== I79_024950 – Collagen alpha-1(III) chain, Cricetulus griseus [G3IM20] ==

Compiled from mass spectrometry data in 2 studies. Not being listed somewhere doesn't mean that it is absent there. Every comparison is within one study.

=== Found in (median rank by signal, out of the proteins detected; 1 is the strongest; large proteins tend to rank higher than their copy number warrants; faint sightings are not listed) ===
- CHO-K1GS cells; rank 1900 of 4700 (1 study)

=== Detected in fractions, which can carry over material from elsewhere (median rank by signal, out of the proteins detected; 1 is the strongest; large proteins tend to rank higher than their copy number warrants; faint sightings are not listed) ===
- CHO cells, subcellular fractions pooled; rank 1300 of 4600 (1 study)

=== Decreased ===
- stationary phase (168 h) vs exponential growth phase (96 h) — non-antibody-producing CHO-K1GS cells grown in shake-flask culture — quantified only in Exponential (n=4)